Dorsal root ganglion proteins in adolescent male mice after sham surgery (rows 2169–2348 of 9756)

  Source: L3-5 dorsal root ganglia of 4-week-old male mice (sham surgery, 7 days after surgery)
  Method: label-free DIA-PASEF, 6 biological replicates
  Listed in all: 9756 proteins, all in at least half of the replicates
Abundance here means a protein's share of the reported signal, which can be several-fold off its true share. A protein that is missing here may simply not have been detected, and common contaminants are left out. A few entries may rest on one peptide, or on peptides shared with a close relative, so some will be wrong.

{"Gene": "Cav2", "Protein": "Caveolin-2", "Share (ppm)": 89, "Seen in": "6/6"}
{"Gene": "Ralb", "Protein": "Ras-related protein Ral-B", "Share (ppm)": 89, "Seen in": "6/6"}
{"Gene": "Smarcc1/Smarcc2", "Protein": "SWI/SNF complex subunit SMARCC1", "Share (ppm)": 89, "Seen in": "6/6"}
{"Gene": "Prkar1b", "Protein": "cAMP-dependent protein kinase type I-beta regulatory subunit", "Share (ppm)": 89, "Seen in": "6/6"}
{"Gene": "Clpb", "Protein": "Mitochondrial disaggregase", "Share (ppm)": 89, "Seen in": "6/6"}
{"Gene": "Gpx3", "Protein": "Glutathione peroxidase 3", "Share (ppm)": 89, "Seen in": "6/6"}
{"Gene": "Rab33b", "Protein": "Ras-related protein Rab-33B", "Share (ppm)": 89, "Seen in": "6/6"}
{"Gene": "Mrpl11", "Protein": "Large ribosomal subunit protein uL11m", "Share (ppm)": 89, "Seen in": "6/6"}
{"Gene": "Dhx30", "Protein": "ATP-dependent RNA helicase DHX30", "Share (ppm)": 88, "Seen in": "6/6"}
{"Gene": "Castor2", "Protein": "Cytosolic arginine sensor for mTORC1 subunit 2", "Share (ppm)": 88, "Seen in": "6/6"}
{"Gene": "Pccb", "Protein": "Propionyl-CoA carboxylase beta chain, mitochondrial", "Share (ppm)": 88, "Seen in": "6/6"}
{"Gene": "Osbpl1a", "Protein": "Oxysterol-binding protein-related protein 1", "Share (ppm)": 88, "Seen in": "6/6"}
{"Gene": "Dnajc9", "Protein": "DnaJ homolog subfamily C member 9", "Share (ppm)": 88, "Seen in": "6/6"}
{"Gene": "Exosc1", "Protein": "Exosome complex component CSL4", "Share (ppm)": 88, "Seen in": "6/6"}
{"Gene": "Syngr1", "Protein": "Synaptogyrin-1", "Share (ppm)": 88, "Seen in": "6/6"}
{"Gene": "Znf638", "Protein": "Zinc finger protein 638", "Share (ppm)": 88, "Seen in": "6/6"}
{"Gene": "Lactb2", "Protein": "Endoribonuclease LACTB2", "Share (ppm)": 88, "Seen in": "6/6"}
{"Gene": "Ghdc", "Protein": "GH3 domain-containing protein", "Share (ppm)": 88, "Seen in": "6/6"}
{"Gene": "Larp7", "Protein": "La-related protein 7", "Share (ppm)": 88, "Seen in": "6/6"}
{"Gene": "Naa10/Naa11", "Protein": "N-alpha-acetyltransferase 10", "Share (ppm)": 88, "Seen in": "6/6"}
{"Gene": "Purg", "Protein": "Purine-rich element-binding protein gamma", "Share (ppm)": 88, "Seen in": "6/6"}
{"Gene": "Plxdc2", "Protein": "Plexin domain-containing protein 2", "Share (ppm)": 88, "Seen in": "6/6"}
{"Gene": "Appl1", "Protein": "DCC-interacting protein 13-alpha", "Share (ppm)": 88, "Seen in": "6/6"}
{"Gene": "Itih2", "Protein": "Inter-alpha-trypsin inhibitor heavy chain H2", "Share (ppm)": 88, "Seen in": "6/6"}
{"Gene": "Rexo2", "Protein": "Oligoribonuclease, mitochondrial", "Share (ppm)": 88, "Seen in": "6/6"}
{"Gene": "Mcl1", "Protein": "Induced myeloid leukemia cell differentiation protein Mcl-1 homolog", "Share (ppm)": 88, "Seen in": "6/6"}
{"Gene": "Sf1", "Protein": "Splicing factor 1", "Share (ppm)": 88, "Seen in": "6/6"}
{"Gene": "Osbp", "Protein": "Oxysterol-binding protein 1", "Share (ppm)": 88, "Seen in": "6/6"}
{"Gene": "Mtx1", "Protein": "Metaxin-1", "Share (ppm)": 88, "Seen in": "6/6"}
{"Gene": "Sh3glb1", "Protein": "Endophilin-B1", "Share (ppm)": 88, "Seen in": "6/6"}
{"Gene": "Ptpn13", "Protein": "Tyrosine-protein phosphatase non-receptor type 13", "Share (ppm)": 88, "Seen in": "6/6"}
{"Gene": "Cenpv", "Protein": "Centromere protein V", "Share (ppm)": 88, "Seen in": "6/6"}
{"Gene": "Vti1b", "Protein": "Vesicle transport through interaction with t-SNAREs homolog 1B", "Share (ppm)": 87, "Seen in": "6/6"}
{"Gene": "Ranbp2", "Protein": "E3 SUMO-protein ligase RanBP2", "Share (ppm)": 87, "Seen in": "6/6"}
{"Gene": "Tusc3", "Protein": "Dolichyl-diphosphooligosaccharide--protein glycosyltransferase subunit TUSC3", "Share (ppm)": 87, "Seen in": "6/6"}
{"Gene": "Srm", "Protein": "Spermidine synthase", "Share (ppm)": 87, "Seen in": "6/6"}
{"Gene": "Actr10", "Protein": "Actin-related protein 10", "Share (ppm)": 87, "Seen in": "6/6"}
{"Gene": "Pdcd6", "Protein": "Programmed cell death protein 6", "Share (ppm)": 87, "Seen in": "6/6"}
{"Gene": "Carhsp1", "Protein": "Calcium-regulated heat stable protein 1", "Share (ppm)": 87, "Seen in": "6/6"}
{"Gene": "Bag5", "Protein": "BAG family molecular chaperone regulator 5", "Share (ppm)": 87, "Seen in": "6/6"}
{"Gene": "Hebp2", "Protein": "Heme-binding protein 2", "Share (ppm)": 87, "Seen in": "6/6"}
{"Gene": "Sec62", "Protein": "Translocation protein SEC62", "Share (ppm)": 87, "Seen in": "6/6"}
{"Gene": "Tcea1", "Protein": "Transcription elongation factor A protein 1", "Share (ppm)": 87, "Seen in": "6/6"}
{"Gene": "Lman2l", "Protein": "VIP36-like protein", "Share (ppm)": 87, "Seen in": "6/6"}
{"Gene": "Kctd8", "Protein": "BTB/POZ domain-containing protein KCTD8", "Share (ppm)": 87, "Seen in": "6/6"}
{"Gene": "Chl1", "Protein": "Neural cell adhesion molecule L1-like protein", "Share (ppm)": 87, "Seen in": "6/6"}
{"Gene": "Clasp2", "Protein": "CLIP-associating protein 2", "Share (ppm)": 87, "Seen in": "6/6"}
{"Gene": "Cul4b", "Protein": "Cullin-4B", "Share (ppm)": 87, "Seen in": "6/6"}
{"Gene": "Fry", "Protein": "Protein furry homolog", "Share (ppm)": 86, "Seen in": "6/6"}
{"Gene": "Prpsap2", "Protein": "Phosphoribosyl pyrophosphate synthase-associated protein 2", "Share (ppm)": 86, "Seen in": "6/6"}
{"Gene": "Smap1", "Protein": "Stromal membrane-associated protein 1", "Share (ppm)": 86, "Seen in": "6/6"}
{"Gene": "Recql5", "Protein": "ATP-dependent DNA helicase Q5", "Share (ppm)": 86, "Seen in": "5/6"}
{"Gene": "Pak1/Pak2/Pak3", "Protein": "Serine/threonine-protein kinase PAK 1", "Share (ppm)": 86, "Seen in": "6/6"}
{"Gene": "Gcat", "Protein": "2-amino-3-ketobutyrate coenzyme A ligase, mitochondrial", "Share (ppm)": 86, "Seen in": "6/6"}
{"Gene": "Arl2", "Protein": "ADP-ribosylation factor-like protein 2", "Share (ppm)": 86, "Seen in": "6/6"}
{"Gene": "Crkl", "Protein": "Crk-like protein", "Share (ppm)": 86, "Seen in": "6/6"}
{"Gene": "Aprt", "Protein": "Adenine phosphoribosyltransferase", "Share (ppm)": 86, "Seen in": "6/6"}
{"Gene": "Rbm14", "Protein": "RNA-binding protein 14", "Share (ppm)": 86, "Seen in": "6/6"}
{"Gene": "Eeig2", "Protein": "EEIG family member 2", "Share (ppm)": 86, "Seen in": "6/6"}
{"Gene": "Sdf2", "Protein": "Stromal cell-derived factor 2", "Share (ppm)": 86, "Seen in": "6/6"}
{"Gene": "Srp54", "Protein": "Signal recognition particle subunit SRP54", "Share (ppm)": 86, "Seen in": "6/6"}
{"Gene": "Rae1", "Protein": "mRNA export factor", "Share (ppm)": 86, "Seen in": "6/6"}
{"Gene": "Steap3", "Protein": "Metalloreductase STEAP3", "Share (ppm)": 85, "Seen in": "6/6"}
{"Gene": "Gemin5", "Protein": "Gem-associated protein 5", "Share (ppm)": 85, "Seen in": "6/6"}
{"Gene": "Rap2a", "Protein": "Ras-related protein Rap-2a", "Share (ppm)": 85, "Seen in": "6/6"}
{"Gene": "Rraga", "Protein": "Ras-related GTP-binding protein A", "Share (ppm)": 85, "Seen in": "6/6"}
{"Gene": "Plekhb1", "Protein": "Pleckstrin homology domain-containing family B member 1", "Share (ppm)": 85, "Seen in": "6/6"}
{"Gene": "Srpk1/Srpk2", "Protein": "SRSF protein kinase 1", "Share (ppm)": 85, "Seen in": "6/6"}
{"Gene": "Czib", "Protein": "CXXC motif containing zinc binding protein", "Share (ppm)": 85, "Seen in": "6/6"}
{"Gene": "Dis3l2", "Protein": "DIS3-like exonuclease 2", "Share (ppm)": 85, "Seen in": "6/6"}
{"Gene": "Rnf114", "Protein": "E3 ubiquitin-protein ligase RNF114", "Share (ppm)": 85, "Seen in": "6/6"}
{"Gene": "Edc4", "Protein": "Enhancer of mRNA-decapping protein 4", "Share (ppm)": 85, "Seen in": "6/6"}
{"Gene": "Hexa", "Protein": "Beta-hexosaminidase subunit alpha", "Share (ppm)": 85, "Seen in": "6/6"}
{"Gene": "Tom1", "Protein": "Target of Myb1 membrane trafficking protein", "Share (ppm)": 85, "Seen in": "6/6"}
{"Gene": "Syt6", "Protein": "Synaptotagmin-6", "Share (ppm)": 85, "Seen in": "6/6"}
{"Gene": "Ccar2", "Protein": "Cell cycle and apoptosis regulator protein 2", "Share (ppm)": 85, "Seen in": "6/6"}
{"Gene": "Tagln", "Protein": "Transgelin", "Share (ppm)": 85, "Seen in": "6/6"}
{"Gene": "Nif3l1", "Protein": "NIF3-like protein 1", "Share (ppm)": 85, "Seen in": "6/6"}
{"Gene": "Clip2", "Protein": "CAP-Gly domain-containing linker protein 2", "Share (ppm)": 85, "Seen in": "6/6"}
{"Gene": "Zeb2", "Protein": "Zinc finger E-box-binding homeobox 2", "Share (ppm)": 84, "Seen in": "6/6"}
{"Gene": "Ank3", "Protein": "Ankyrin-3", "Share (ppm)": 84, "Seen in": "6/6"}
{"Gene": "Rdh11", "Protein": "Retinol dehydrogenase 11", "Share (ppm)": 84, "Seen in": "6/6"}
{"Gene": "Snrpc", "Protein": "U1 small nuclear ribonucleoprotein C", "Share (ppm)": 84, "Seen in": "6/6"}
{"Gene": "Dbt", "Protein": "Lipoamide acyltransferase component of branched-chain alpha-keto acid dehydrogenase complex, mitochondrial", "Share (ppm)": 84, "Seen in": "6/6"}
{"Gene": "Sorbs3", "Protein": "Vinexin", "Share (ppm)": 84, "Seen in": "6/6"}
{"Gene": "Wnk1", "Protein": "Serine/threonine-protein kinase WNK1", "Share (ppm)": 84, "Seen in": "6/6"}
{"Gene": "Cdc42ep4", "Protein": "Cdc42 effector protein 4", "Share (ppm)": 84, "Seen in": "6/6"}
{"Gene": "Sec23ip", "Protein": "SEC23-interacting protein", "Share (ppm)": 84, "Seen in": "6/6"}
{"Gene": "Ank1", "Protein": "Ankyrin-1", "Share (ppm)": 84, "Seen in": "6/6"}
{"Gene": "Slc25a25", "Protein": "Mitochondrial adenyl nucleotide antiporter SLC25A25", "Share (ppm)": 84, "Seen in": "6/6"}
{"Gene": "Lgals3", "Protein": "Galectin-3", "Share (ppm)": 84, "Seen in": "6/6"}
{"Gene": "Tinagl1", "Protein": "Tubulointerstitial nephritis antigen-like", "Share (ppm)": 84, "Seen in": "6/6"}
{"Gene": "Mvk", "Protein": "Mevalonate kinase", "Share (ppm)": 84, "Seen in": "6/6"}
{"Gene": "Gng12", "Protein": "Guanine nucleotide-binding protein G(I)/G(S)/G(O) subunit gamma-12", "Share (ppm)": 84, "Seen in": "6/6"}
{"Gene": "Uqcc1", "Protein": "Ubiquinol-cytochrome c reductase complex assembly factor 1", "Share (ppm)": 83, "Seen in": "6/6"}
{"Gene": "Lrsam1", "Protein": "E3 ubiquitin-protein ligase LRSAM1", "Share (ppm)": 83, "Seen in": "6/6"}
{"Gene": "Dnajb4", "Protein": "DnaJ homolog subfamily B member 4", "Share (ppm)": 83, "Seen in": "6/6"}
{"Gene": "Tnnc2", "Protein": "Troponin C, skeletal muscle", "Share (ppm)": 83, "Seen in": "6/6"}
{"Gene": "Gabbr1", "Protein": "Gamma-aminobutyric acid type B receptor subunit 1", "Share (ppm)": 83, "Seen in": "6/6"}
{"Gene": "Galnt17", "Protein": "Polypeptide N-acetylgalactosaminyltransferase 17", "Share (ppm)": 83, "Seen in": "6/6"}
{"Gene": "Kpna3/Kpna4", "Protein": "Importin subunit alpha-4", "Share (ppm)": 83, "Seen in": "6/6"}
{"Gene": "Jakmip1", "Protein": "Janus kinase and microtubule-interacting protein 1", "Share (ppm)": 83, "Seen in": "6/6"}
{"Gene": "Snx27", "Protein": "Sorting nexin-27", "Share (ppm)": 83, "Seen in": "6/6"}
{"Gene": "Dnajc7", "Protein": "DnaJ homolog subfamily C member 7", "Share (ppm)": 83, "Seen in": "6/6"}
{"Gene": "Ighg1", "Protein": "", "Share (ppm)": 83, "Seen in": "6/6"}
{"Gene": "Elavl3", "Protein": "ELAV-like protein 3", "Share (ppm)": 83, "Seen in": "6/6"}
{"Gene": "Ufd1", "Protein": "Ubiquitin recognition factor in ER-associated degradation protein 1", "Share (ppm)": 83, "Seen in": "6/6"}
{"Gene": "Frmd8", "Protein": "FERM domain-containing protein 8", "Share (ppm)": 83, "Seen in": "6/6"}
{"Gene": "Gbp2", "Protein": "Guanylate-binding protein 2", "Share (ppm)": 83, "Seen in": "6/6"}
{"Gene": "Calca", "Protein": "", "Share (ppm)": 83, "Seen in": "6/6"}
{"Gene": "Pcbp4", "Protein": "Poly(rC)-binding protein 4", "Share (ppm)": 82, "Seen in": "6/6"}
{"Gene": "Txndc12", "Protein": "Thioredoxin domain-containing protein 12", "Share (ppm)": 82, "Seen in": "6/6"}
{"Gene": "Mthfd1l", "Protein": "Monofunctional C1-tetrahydrofolate synthase, mitochondrial", "Share (ppm)": 82, "Seen in": "6/6"}
{"Gene": "Asl", "Protein": "Argininosuccinate lyase", "Share (ppm)": 82, "Seen in": "6/6"}
{"Gene": "Gm2a", "Protein": "Ganglioside GM2 activator", "Share (ppm)": 82, "Seen in": "6/6"}
{"Gene": "Cul1", "Protein": "Cullin-1", "Share (ppm)": 82, "Seen in": "6/6"}
{"Gene": "Acp2", "Protein": "Lysosomal acid phosphatase", "Share (ppm)": 82, "Seen in": "6/6"}
{"Gene": "Iba57", "Protein": "Iron-sulfur cluster assembly factor IBA57, mitochondrial", "Share (ppm)": 82, "Seen in": "6/6"}
{"Gene": "Chst2", "Protein": "Carbohydrate sulfotransferase 2", "Share (ppm)": 82, "Seen in": "6/6"}
{"Gene": "Grk2", "Protein": "Beta-adrenergic receptor kinase 1", "Share (ppm)": 82, "Seen in": "6/6"}
{"Gene": "Srrm2", "Protein": "Serine/arginine repetitive matrix protein 2", "Share (ppm)": 82, "Seen in": "6/6"}
{"Gene": "Snta1", "Protein": "Alpha-1-syntrophin", "Share (ppm)": 82, "Seen in": "6/6"}
{"Gene": "Ddi2", "Protein": "Protein DDI1 homolog 2", "Share (ppm)": 82, "Seen in": "6/6"}
{"Gene": "Kansl1", "Protein": "KAT8 regulatory NSL complex subunit 1", "Share (ppm)": 82, "Seen in": "5/6"}
{"Gene": "Prpf8", "Protein": "Pre-mRNA-processing-splicing factor 8", "Share (ppm)": 82, "Seen in": "6/6"}
{"Gene": "Sorl1", "Protein": "Sortilin-related receptor", "Share (ppm)": 82, "Seen in": "6/6"}
{"Gene": "Srpra", "Protein": "Signal recognition particle receptor subunit alpha", "Share (ppm)": 81, "Seen in": "6/6"}
{"Gene": "Fam216a", "Protein": "Protein FAM216A", "Share (ppm)": 81, "Seen in": "6/6"}
{"Gene": "Carns1", "Protein": "Carnosine synthase 1", "Share (ppm)": 81, "Seen in": "6/6"}
{"Gene": "Dctn6", "Protein": "Dynactin subunit 6", "Share (ppm)": 81, "Seen in": "6/6"}
{"Gene": "Pitpnc1", "Protein": "Cytoplasmic phosphatidylinositol transfer protein 1", "Share (ppm)": 81, "Seen in": "6/6"}
{"Gene": "Atp2b4", "Protein": "Plasma membrane calcium-transporting ATPase 4", "Share (ppm)": 81, "Seen in": "6/6"}
{"Gene": "Sdhc", "Protein": "Succinate dehydrogenase cytochrome b560 subunit, mitochondrial", "Share (ppm)": 81, "Seen in": "6/6"}
{"Gene": "Abraxas2", "Protein": "BRISC complex subunit Abraxas 2", "Share (ppm)": 81, "Seen in": "6/6"}
{"Gene": "Sephs1", "Protein": "Selenide, water dikinase 1", "Share (ppm)": 81, "Seen in": "6/6"}
{"Gene": "Rock2", "Protein": "Rho-associated protein kinase 2", "Share (ppm)": 81, "Seen in": "6/6"}
{"Gene": "Serpinf2", "Protein": "Alpha-2-antiplasmin", "Share (ppm)": 81, "Seen in": "6/6"}
{"Gene": "Nf1", "Protein": "Neurofibromin", "Share (ppm)": 81, "Seen in": "6/6"}
{"Gene": "Stom", "Protein": "Stomatin", "Share (ppm)": 81, "Seen in": "6/6"}
{"Gene": "Lars2", "Protein": "Probable leucine--tRNA ligase, mitochondrial", "Share (ppm)": 81, "Seen in": "6/6"}
{"Gene": "Slc12a1/Slc12a2", "Protein": "Solute carrier family 12 member 1", "Share (ppm)": 81, "Seen in": "6/6"}
{"Gene": "Rnpep", "Protein": "Aminopeptidase B", "Share (ppm)": 81, "Seen in": "6/6"}
{"Gene": "Faf2", "Protein": "FAS-associated factor 2", "Share (ppm)": 81, "Seen in": "6/6"}
{"Gene": "Tmed5", "Protein": "Transmembrane emp24 domain-containing protein 5", "Share (ppm)": 81, "Seen in": "6/6"}
{"Gene": "Pcca", "Protein": "Propionyl-CoA carboxylase alpha chain, mitochondrial", "Share (ppm)": 81, "Seen in": "6/6"}
{"Gene": "Shfl", "Protein": "Shiftless antiviral inhibitor of ribosomal frameshifting protein homolog", "Share (ppm)": 81, "Seen in": "6/6"}
{"Gene": "Itih1", "Protein": "Inter-alpha-trypsin inhibitor heavy chain H1", "Share (ppm)": 81, "Seen in": "6/6"}
{"Gene": "Celf2", "Protein": "CUGBP Elav-like family member 2", "Share (ppm)": 81, "Seen in": "6/6"}
{"Gene": "Eps15l1", "Protein": "Epidermal growth factor receptor substrate 15-like 1", "Share (ppm)": 81, "Seen in": "6/6"}
{"Gene": "Thrap3", "Protein": "Thyroid hormone receptor-associated protein 3", "Share (ppm)": 81, "Seen in": "6/6"}
{"Gene": "Isyna1", "Protein": "Inositol-3-phosphate synthase 1", "Share (ppm)": 81, "Seen in": "6/6"}
{"Gene": "Selenbp1/Selenbp2", "Protein": "Methanethiol oxidase", "Share (ppm)": 81, "Seen in": "6/6"}
{"Gene": "Eif1ax", "Protein": "Eukaryotic translation initiation factor 1A, X-chromosomal", "Share (ppm)": 81, "Seen in": "6/6"}
{"Gene": "Wdfy3", "Protein": "WD repeat and FYVE domain-containing protein 3", "Share (ppm)": 80, "Seen in": "6/6"}
{"Gene": "Pmm1", "Protein": "Phosphomannomutase 1", "Share (ppm)": 80, "Seen in": "6/6"}
{"Gene": "Esyt2", "Protein": "Extended synaptotagmin-2", "Share (ppm)": 80, "Seen in": "6/6"}
{"Gene": "Cdk14", "Protein": "Cyclin-dependent kinase 14", "Share (ppm)": 80, "Seen in": "6/6"}
{"Gene": "Uqcc2", "Protein": "Ubiquinol-cytochrome c reductase complex assembly factor 2", "Share (ppm)": 80, "Seen in": "6/6"}
{"Gene": "Nucks1", "Protein": "Nuclear ubiquitous casein and cyclin-dependent kinase substrate 1", "Share (ppm)": 80, "Seen in": "6/6"}
{"Gene": "Tspan8", "Protein": "Tetraspanin-8", "Share (ppm)": 80, "Seen in": "6/6"}
{"Gene": "Abca9", "Protein": "ATP-binding cassette sub-family A member 9", "Share (ppm)": 80, "Seen in": "6/6"}
{"Gene": "Cpsf6", "Protein": "Cleavage and polyadenylation specificity factor subunit 6", "Share (ppm)": 80, "Seen in": "6/6"}
{"Gene": "Borcs7", "Protein": "BLOC-1-related complex subunit 7", "Share (ppm)": 80, "Seen in": "6/6"}
{"Gene": "Rhot1", "Protein": "Mitochondrial Rho GTPase 1", "Share (ppm)": 80, "Seen in": "6/6"}
{"Gene": "Gba2", "Protein": "Non-lysosomal glucosylceramidase", "Share (ppm)": 80, "Seen in": "6/6"}
{"Gene": "Hrg", "Protein": "Histidine-rich glycoprotein", "Share (ppm)": 80, "Seen in": "6/6"}
{"Gene": "Pomgnt2", "Protein": "Protein O-linked-mannose beta-1,4-N-acetylglucosaminyltransferase 2", "Share (ppm)": 80, "Seen in": "6/6"}
{"Gene": "Igf2r", "Protein": "Cation-independent mannose-6-phosphate receptor", "Share (ppm)": 80, "Seen in": "6/6"}
{"Gene": "Hspa14", "Protein": "Heat shock 70 kDa protein 14", "Share (ppm)": 80, "Seen in": "6/6"}
{"Gene": "Arfip1", "Protein": "Arfaptin-1", "Share (ppm)": 80, "Seen in": "6/6"}
{"Gene": "Fmo2", "Protein": "Dimethylaniline monooxygenase [N-oxide-forming] 2", "Share (ppm)": 79, "Seen in": "6/6"}
{"Gene": "Rufy2", "Protein": "RUN and FYVE domain-containing protein 2", "Share (ppm)": 79, "Seen in": "6/6"}
{"Gene": "Gbp7", "Protein": "Guanylate-binding protein 7", "Share (ppm)": 79, "Seen in": "6/6"}
{"Gene": "Myo1a/Myo1b", "Protein": "Unconventional myosin-Ia", "Share (ppm)": 79, "Seen in": "6/6"}
{"Gene": "Them4", "Protein": "Acyl-coenzyme A thioesterase THEM4", "Share (ppm)": 79, "Seen in": "6/6"}
{"Gene": "Snx13", "Protein": "Sorting nexin-13", "Share (ppm)": 79, "Seen in": "6/6"}
{"Gene": "Pcolce", "Protein": "Procollagen C-endopeptidase enhancer 1", "Share (ppm)": 79, "Seen in": "6/6"}
{"Gene": "Pcbd1", "Protein": "Pterin-4-alpha-carbinolamine dehydratase", "Share (ppm)": 79, "Seen in": "6/6"}
{"Gene": "Cstb", "Protein": "Cystatin-B", "Share (ppm)": 79, "Seen in": "6/6"}
{"Gene": "Cdr2l", "Protein": "Cerebellar degeneration-related protein 2-like", "Share (ppm)": 79, "Seen in": "6/6"}